Homo sapiens Genetic suppressor element 1 (GSE1) [Q14687] (entries 1 to 164 of 328)

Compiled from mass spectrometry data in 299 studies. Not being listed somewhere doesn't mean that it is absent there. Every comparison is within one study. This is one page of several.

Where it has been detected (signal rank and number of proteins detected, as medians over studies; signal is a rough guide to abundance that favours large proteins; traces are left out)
  NCI-H292 cells | rank 440 of 6000 (1 study)
  HEK293 Flp-In cells | rank 1300 of 8400 (1 study)
  D283 Med cells | rank 1400 of 9600 (1 study)
  Merkel cell carcinoma xenograft tumor (Homo sapiens with Mus musculus) | rank 1600 of 11000 (1 study)
  HEL92.1.7 cells | rank 1700 of 5800 (1 study)
  T-ALL cells | rank 2100 of 7500 (1 study)
  ACH-3P cells | rank 1300 of 2600 (1 study)
  BeWo b30 cells | rank 1700 of 4000 (1 study)
  MAST109 cells | rank 2500 of 8700 (1 study)
  Mast97 cells | rank 2500 of 8700 (1 study)
  medulloblastoma | rank 2400 of 7700 (2 studies, 1600 to 3200)
  hCMEC/D3 cells | rank 1600 of 3200 (1 study)
  embryoid bodies | rank 2800 of 9500 (1 study)
  OCI-Ly1 cells | rank 2600 of 7900 (1 study)
  MCF7 and T47D cells | rank 2500 of 7400 (1 study)
  SET-2 cells | rank 2200 of 5900 (1 study)
  KCNR cells | rank 2800 of 8700 (1 study)
  BT-20 cells | rank 2700 of 8100 (1 study)
  GSC456 glioblastoma stem cells | rank 2500 of 7000 (1 study)
  KBM-7 cells | rank 2700 of 7500 (1 study)
  U937 cells | rank 2600 of 7300 (1 study)
  UT-7 cells | rank 2400 of 5900 (1 study)
  MOLT-4 cells | rank 2300 of 5600 (2 studies, 1700 to 2900)
  neuroblastoma cells | rank 2000 of 3800 (1 study)
  CD34+ hematopoietic stem/progenitor cells | rank 2700 of 7000 (1 study)
  AMO-1 cells | rank 1700 of 2600 (1 study)
  PANC-1 cells | rank 3000 of 8200 (2 studies, 600 to 5400)
  SH-SY5Y cells | rank 2900 of 7500 (9 studies, middle half 2500 to 2900)
  K562 cells | rank 2700 of 6200 (19 studies, middle half 1800 to 3000)
  hematopoietic stem cells | rank 2000 of 3500 (1 study)
  Hs 578T cells | rank 2500 of 5500 (1 study)
  RC-K8 cells | rank 3000 of 7800 (1 study)
  H460 cells | rank 2800 of 6500 (1 study)
  medulloblastoma tumor | rank 3200 of 8300 (1 study)
  PeTa cells | rank 2200 of 3700 (1 study)
  WaGa cells (Homo sapiens with Merkel cell polyomavirus) | rank 2400 of 4200 (1 study)
  MCF-7 cells | rank 2900 of 6400 (17 studies, middle half 2200 to 3800)
  Jurkat cells | rank 3100 of 6800 (11 studies, middle half 2200 to 3900)
  NBL-S cells | rank 2300 of 3900 (1 study)
  Flp-In T-REx 293 cells | rank 3500 of 8300 (1 study)
  MD55A3 cells | rank 3400 of 7700 (1 study)
  SK-N-BE(2) cells | rank 3200 of 6600 (2 studies, 3200 to 3300)
  HEL cells | rank 3000 of 5500 (1 study)
  OCI-AML2 cells | rank 2900 of 5200 (2 studies, 2100 to 3800)
  MDA-MB-468 cells | rank 3300 of 6700 (3 studies, 2700 to 4100)
  cancer cell lines | rank 3400 of 6900 (2 studies, 3300 to 3400)
  COR-L24 cells | rank 3800 of 8500 (1 study)
  MKL-1 cells (Homo sapiens with Merkel cell polyomavirus) | rank 2600 of 3900 (1 study)
  SUM159PT cells | rank 3400 of 6800 (2 studies, 2500 to 4300)
  SU.86.86 cells | rank 3700 of 7900 (1 study)
  TT cells | rank 3700 of 8100 (1 study)
  Caco-2 cells (Homo sapiens with Severe acute respiratory syndrome coronavirus 2) | rank 3600 of 7400 (1 study)
  embryonic stem cells | rank 3800 of 8100 (4 studies, 3100 to 4700)
  Caco-2 cells | rank 3600 of 7100 (2 studies, 3500 to 3600)
  NCI-H660 cells | rank 4100 of 9500 (1 study)
  Huh7 cells (Homo sapiens with MERS coronavirus) | rank 3500 of 6900 (1 study)
  THP-1 cells | rank 3300 of 6100 (7 studies, 1300 to 4200)
  colorectal cancer organoids | rank 3400 of 6200 (1 study)
  skin-derived mast cells | rank 2700 of 4100 (1 study)
  PSN1 cells | rank 4100 of 8900 (1 study)
  HEK293 cells | rank 3700 of 7100 (17 studies, middle half 3000 to 4800)
  VL-17A cells | rank 3400 of 6100 (1 study)
  BE(2)-C cells | rank 3200 of 5400 (2 studies, 1900 to 4500)
  LNCaP cells | rank 3500 of 6500 (4 studies, 2700 to 4600)
  TEX cells | rank 3600 of 6800 (1 study)
  Ramos cells | rank 3600 of 6700 (2 studies, 3300 to 4000)
  NALM-6 cells | rank 4000 of 8100 (1 study)
  T47D cells | rank 3200 of 5300 (4 studies, 2400 to 4600)
  KYSE-270 cells | rank 4000 of 8300 (1 study)
  glioblastoma cells | rank 3800 of 7200 (1 study)
  HEK293T cells | rank 3800 of 7300 (13 studies, middle half 3100 to 4500)
  peripheral blood leukemia cells | rank 3400 of 5800 (1 study)
  JJN-3 cells | rank 4100 of 8400 (1 study)
  breast tumor | rank 3000 of 4600 (1 study)
  Calu-3 cells | rank 3800 of 7400 (1 study)
  AML cells | rank 3400 of 5700 (3 studies, 3300 to 3700)
  iPSC-derived neuronal cells | rank 4000 of 7600 (1 study)
  induced neurons | rank 4000 of 7800 (2 studies, 2200 to 5900)
  KG-1a cells | rank 3500 of 6000 (1 study)
  T-REx-293 cells | rank 4300 of 8900 (1 study)
  TIG-3 cells | rank 3800 of 6700 (1 study)
  BT-549 cells | rank 3200 of 4800 (1 study)
  NT2-D1 cells | rank 3200 of 4800 (1 study)
  LS180 cells | rank 4900 of 11000 (1 study)
  prostate cancer cells | rank 4700 of 9600 (1 study)
  pancreatic cancer cells | rank 3800 of 6300 (1 study)
  SK-N-BE(2) cells (Homo sapiens with Human alphaherpesvirus 3) | rank 3600 of 5600 (1 study)
  HCT116 cells | rank 4000 of 6700 (7 studies, 3300 to 5100)
  HFFF-TERT fibroblasts (Homo sapiens with human cytomegalovirus) | rank 4100 of 7300 (1 study)
  OE33 cells | rank 3600 of 5500 (1 study)
  induced pluripotent stem cells | rank 4300 of 7800 (9 studies, middle half 3000 to 4800)
  LNCaP AI cells | rank 4100 of 6700 (1 study)
  NCI-H1568 cells | rank 4200 of 7200 (1 study)
  KG-1 cells | rank 3900 of 6000 (1 study)
  NB1 cells | rank 4600 of 8300 (2 studies, 3300 to 5800)
  LP-1 cells | rank 4500 of 8100 (1 study)
  HAP1 cells | rank 4200 of 7100 (10 studies, middle half 3300 to 4400)
  Huh7 cells | rank 4400 of 7600 (5 studies, 3500 to 5100)
  cervical squamous cell carcinoma cells | rank 4000 of 6300 (1 study)
  Flp-In 293 cells | rank 4400 of 7700 (1 study)
  mesenchymal stem cells | rank 4400 of 7500 (1 study)
  foreskin fibroblasts | rank 4800 of 9000 (1 study)
  Calu-3 cells (Homo sapiens with Severe acute respiratory syndrome coronavirus 2) | rank 4400 of 7500 (2 studies, 4100 to 4800)
  VCaP cells | rank 4300 of 7100 (1 study)
  MM1 cells | rank 3900 of 5900 (1 study)
  HT-29 cells | rank 4300 of 6800 (1 study)
  SW480 cells | rank 4600 of 7900 (1 study)
  SKM-1 cells | rank 4000 of 6000 (1 study)
  BT-474 cells | rank 4100 of 6100 (3 studies, 2700 to 4800)
  MEG-01 cells | rank 4500 of 7400 (1 study)
  SW620 cells | rank 4700 of 7900 (1 study)
  RS4;11 cells | rank 4000 of 5800 (1 study)
  lymphoma cell lines | rank 5100 of 9100 (1 study)
  MV4-11 cells | rank 4900 of 8400 (2 studies, 3600 to 6100)
  A549-ACE2 cells | rank 4200 of 6300 (1 study)
  mobilized peripheral blood CD34+ cells | rank 4900 of 8300 (1 study)
  leukemic stem/progenitor cells | rank 4700 of 7800 (1 study)
  22Rv1 cells | rank 4600 of 7300 (1 study)
  OVCAR-3 cells | rank 5000 of 8700 (2 studies, 4200 to 5900)
  HMy2.C1R cells | rank 4800 of 7700 (1 study)
  trophectoderm-like cells | rank 5000 of 8600 (1 study)
  U2OS cells | rank 4900 of 8000 (3 studies, 4200 to 5400)
  iPSC-derived neural cells | rank 5000 of 8300 (1 study)
  Huh7 cells (Homo sapiens with SARS coronavirus) | rank 4400 of 6500 (1 study)
  QBI-293 cells | rank 4600 of 7000 (1 study)
  cancer-associated fibroblasts | rank 4400 of 6400 (1 study)
  OPM-2 cells | rank 5000 of 8100 (1 study)
  NCI-H929 cells | rank 5100 of 8500 (1 study)
  A549 cells | rank 4800 of 7600 (4 studies, 2900 to 5200)
  LS1034 cells | rank 4900 of 7900 (1 study)
  RKO cells | rank 4700 of 7100 (2 studies)
  1321N1 cells | rank 5800 of 11000 (1 study)
  NCI-H2030 cells | rank 5000 of 7900 (1 study)
  A549 cells (Homo sapiens with Influenza A virus) | rank 5200 of 8800 (2 studies, 5200 to 5300)
  cerebral organoids | rank 4900 of 7700 (2 studies, 4800 to 5000)
  EBC-1 cells | rank 4700 of 7100 (1 study)
  Huh7 cells (Homo sapiens with Severe acute respiratory syndrome coronavirus 2) | rank 4900 of 7600 (1 study)
  lentoid bodies | rank 5200 of 8700 (1 study)
  OV81.2 cells | rank 4800 of 7200 (1 study)
  1BR3-hTERT cells | rank 4800 of 7400 (1 study)
  293T cells (Homo sapiens with Severe acute respiratory syndrome coronavirus 2) | rank 4900 of 7600 (1 study)
  prostate cancer organoids | rank 4800 of 7100 (1 study)
  SK-MEL-28 cells | rank 5900 of 11000 (1 study)
  HepG2 cells | rank 5200 of 8200 (7 studies, 2200 to 6100)
  fibroblasts (Homo sapiens with Murine respirovirus) | rank 4900 of 7300 (1 study)
  293T cells | rank 5000 of 7600 (1 study)
  SaOS-2 cells | rank 4800 of 7000 (1 study)
  fibroblasts | rank 5000 of 7300 (1 study)
  pancreatic neuroendocrine neoplasm | rank 4900 of 7000 (1 study)
  colon organoids | rank 5000 of 7500 (1 study)
  LM2 cells | rank 5100 of 7400 (1 study)
  HT-1080 cells | rank 5500 of 8200 (1 study)
  SNU-C5 cells | rank 5600 of 8000 (1 study)
  DLD-1 cells | rank 6000 of 8900 (3 studies, 1700 to 6300)
  SNU-C5 cells (Homo sapiens with Escherichia coli) | rank 6000 of 9100 (1 study)
  cultured cancer cells | rank 5800 of 8300 (1 study)
  kidney tubular epithelial cells | rank 6100 of 9200 (1 study)

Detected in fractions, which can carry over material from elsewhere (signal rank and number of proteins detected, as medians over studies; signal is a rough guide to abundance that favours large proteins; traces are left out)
  foreskin fibroblasts, nucleus | rank 640 of 4500 (1 study)

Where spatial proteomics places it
  nucleus | U2OS cells, NCI-H1568 cells, NCI-H1975 cells, NCI-H2009 cells, NCI-H727 cells, Flp-In 293 cells, CFBE41o- cells

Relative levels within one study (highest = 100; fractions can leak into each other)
  LCC2 cells 100, MCF7 cells 93, SK-BR-3 cells 91, HCC1187 cells 87, down to BT-549 cells 48
  T47D cells 100, MCF7 cells 70, HCC1419 cells 66, HCC1143 cells 53, down to MDA-MB-157 cells 38
  MDA-MB-453 cells 100, SUM185PE cells 92, MDA-MB-468 cells 79, HCC1937 cells 70, down to MDA-MB-231 cells 43
  HEL92.1.7 cells 100, SET-2 cells 67, UT-7 cells 57, THP-1 cells 25, down to Kasumi-1 cells 2
  Jurkat cells 100, HEK293T cells 36, SK-N-AS cells 23, CAL-33 cells 17